Pseudomonas aeruginosa PA14_67010 Putative methyl-accepting chemotaxis transducer

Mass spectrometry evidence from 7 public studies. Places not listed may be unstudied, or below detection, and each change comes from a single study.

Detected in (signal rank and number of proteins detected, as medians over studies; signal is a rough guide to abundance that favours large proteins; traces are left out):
- cultured cells; rank 1700 of 2700 (4 studies, 590 to 1900)

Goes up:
- SsoPox W263I lactonase vs inactive SsoPox 5A8 [Pseudomonas aeruginosa PA14 cultures]: 1.9x (n=4)
- nutrient-replete growth vs 48 h nitrogen starvation [Pseudomonas aeruginosa UCBPP-PA14 cells in MOPS minimal medium]: 2.7x (n=4)
- 3 h vs 1 h of growth [Pseudomonas aeruginosa PA14 liquid cultures]: 1.7x (n=4)

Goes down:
- 10 µM calprotectin vs untreated [Pseudomonas aeruginosa PA14 cells grown in metal-replete chemically defined medium]: 6.2x (n=5)